Mus musculus Sall2 (Sal-like protein 2)

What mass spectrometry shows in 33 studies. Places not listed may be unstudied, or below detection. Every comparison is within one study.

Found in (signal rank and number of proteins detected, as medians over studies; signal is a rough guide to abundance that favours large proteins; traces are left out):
- retinal progenitor cells — no. 570 of 4700 (1 study)
- head — no. 1600 of 5800 (1 study)
- embryo — no. 1900 of 5700 (1 study)
- neural stem cells — no. 2000 of 4000 (3 studies, 1000 to 2200)
- spinal cord stem cell cultures — no. 2300 of 4900 (1 study)
- posterior presomitic mesoderm — no. 2900 of 7400 (1 study)
- spinal cord neural stem cells — no. 2600 of 5400 (1 study)
- fibroblasts — no. 2500 of 4800 (1 study)
- gastruloids — no. 2700 of 5500 (1 study)
- anterior presomitic mesoderm — no. 3200 of 7500 (1 study)
- somites — no. 3400 of 7500 (1 study)
- astrocytes — no. 3600 of 6800 (2 studies, 2400 to 4900)
- microglia — no. 3700 of 6700 (4 studies, 3100 to 6600)
- cortical neurons — no. 4600 of 7300 (2 studies, 3700 to 5500)
- Th2 cells — no. 4700 of 7200 (1 study)
- embryo head — no. 4800 of 7400 (1 study)
- retina — no. 5000 of 7500 (2 studies, 4600 to 5300)
- thymus — no. 5500 of 8000 (1 study)

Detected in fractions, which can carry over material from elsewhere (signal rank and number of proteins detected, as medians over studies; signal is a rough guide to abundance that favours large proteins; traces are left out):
- stem cells, chromatin — no. 630 of 4600 (1 study)

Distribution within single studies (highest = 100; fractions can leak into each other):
- microglia 100, cultured microglia 3
- fractions of neural stem cells: nucleus 100, whole 44, cytosol 23

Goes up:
- FOXK1 overexpression vs empty vector, both activated with CD3/CD28 for 48 h — primary CD4+ T cells from mice transduced with a Foxk1 vector vs primary CD4+ T cells from mice transduced with an empty vector — 2.2× (n=4)
- 24 h of epiblast-like cell induction vs untreated — mouse embryonic stem cells (E14TG2a) differentiated towards epiblast-like cells — 36× (n=4)
- 48 h of epiblast-like cell induction vs untreated — mouse embryonic stem cells (E14TG2a) differentiated towards epiblast-like cells — 410× (n=4)
- 72 h of epiblast-like cell induction vs untreated — mouse embryonic stem cells (E14TG2a) differentiated towards epiblast-like cells — 570× (n=4)
- epiblast-like cells (48 h differentiation) vs naive embryonic stem cells, both wild type — epiblast-like cells differentiated for 48 h from mouse J1 embryonic stem cells vs naive mouse J1 embryonic stem cells cultured in 2i/LIF — 34× (n=3)
- 48 h vs 0 h — mouse embryonic stem cell-derived gastruloids — 3× (n=3)
- 72 h vs 0 h — mouse embryonic stem cell-derived gastruloids — 2.1× (n=3)
- 96 h vs 0 h — mouse embryonic stem cell-derived gastruloids — quantified only in 96 h (n=3)
- 120 h vs 0 h — mouse embryonic stem cell-derived gastruloids — 1.8× (n=3)
- hypoxia vs normoxia, wild type — murine T cells — 2.3× (n=4)

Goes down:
- Ctu1 knockout vs control, both with 50 nM rapamycin — mouse EPP2 pancreatic cancer cells with doxycycline-induced Cas9 — 2.7× (n=5)
- Elp3 knockout vs control, both with 50 nM rapamycin — mouse EPP2 pancreatic cancer cells with doxycycline-induced Cas9 — 2.4× (n=5)
- 50 nM rapamycin (40 h) vs DMSO in Ctu1 knockout cells — mouse EPP2 pancreatic cancer cells with doxycycline-induced Cas9 — 2.3× (n=5)
- Ndufs4 knockout vs non-targeting control — allograft tumors of mouse melanoma cells grown in C57BL/6 mice — 1.4× (n=4)
- Mettl9 knockout vs wild type — neural stem cells differentiated in culture from mouse E14 embryonic stem cells — 2.7× (n=3)

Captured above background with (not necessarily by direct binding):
- Mta2-GFP pull-down vs untagged control pull-down — anti-GFP pull-downs from nuclear extracts of mouse E14 embryonic stem cells — quantified only in Mta2 bait (n=3, technical repeats)
- Mta2-GFP pull-down vs untagged control pull-down, both after Mbd3 deletion — anti-GFP pull-downs from nuclear extracts of mouse E14 embryonic stem cells — quantified only in Mta2 bait Mbd3 deleted (n=3, technical repeats)
- Mta3-FLAG pull-down vs untagged control pull-down — anti-FLAG pull-downs from nuclear extracts of mouse E14 embryonic stem cells — quantified only in Mta3 bait (n=3, technical repeats)
- MBD3-3xFLAG pull-down vs untagged control pull-down — anti-FLAG pull-downs from nuclear extract of mouse epiblast stem cells — quantified only in MBD3-FLAG (n=3)
- BIN1 isoform 1-TurboID vs cytosolic TurboID proximity labeling — streptavidin pull-downs of TurboID-biotinylated proteins from mouse N2a neuroblastoma cells stably expressing TurboID, labelled with 50 µM biotin for 30 min — 2.7× (n=3)
- FLAG-Trnp1 pull-down vs untagged Trnp1 control — anti-FLAG pull-downs from nuclear extracts of mouse P19 cells expressing Trnp1 — 13× (n=3)

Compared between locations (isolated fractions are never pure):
- GFP-positive vs reporter-negative cells — FACS-sorted cells from mouse embryonic stem cell-derived gastruloids — 1.6× lower (n=3)
- RFP-positive vs reporter-negative cells — FACS-sorted cells from mouse embryonic stem cell-derived gastruloids — 1.6× lower (n=3)
- nucleus vs whole cell input — mouse neural stem cells — 2.3× higher (n=4)
- nucleus vs cytosol — mouse neural stem cells — 4.4× higher (n=4)

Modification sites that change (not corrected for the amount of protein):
- S243 phosphorylation (Q9QX96): HBSS starvation (1 h) vs fed DMEM, in ULK1-re-expressing cells — ULK1/ULK2 double knockout mouse embryonic fibroblasts — 1.9× lower (n=5)
- S794 phosphorylation (Q9QX96): 24 h of epiblast-like cell induction vs untreated — mouse embryonic stem cells (E14TG2a) differentiated towards epiblast-like cells — 2.6× higher (n=4)
- S794 phosphorylation (Q9QX96): 72 h of epiblast-like cell induction vs untreated — mouse embryonic stem cells (E14TG2a) differentiated towards epiblast-like cells — 29× higher (n=4)
- S794 phosphorylation (UID197574): 0.1 Gy X-rays vs unirradiated, 0.5 h after irradiation — mouse IB10 embryonic stem cells — 2× higher (n=6)
- S799 phosphorylation (Q9QX96): 24 h of epiblast-like cell induction vs untreated — mouse embryonic stem cells (E14TG2a) differentiated towards epiblast-like cells — 6.1× higher (n=4)
- S799 phosphorylation (Q9QX96): 72 h of epiblast-like cell induction vs untreated — mouse embryonic stem cells (E14TG2a) differentiated towards epiblast-like cells — 61× higher (n=4)
- S803 phosphorylation (Q9QX96): 24 h of epiblast-like cell induction vs untreated — mouse embryonic stem cells (E14TG2a) differentiated towards epiblast-like cells — 5.3× higher (n=4)
- S803 phosphorylation (Q9QX96): 72 h of epiblast-like cell induction vs untreated — mouse embryonic stem cells (E14TG2a) differentiated towards epiblast-like cells — 48× higher (n=4)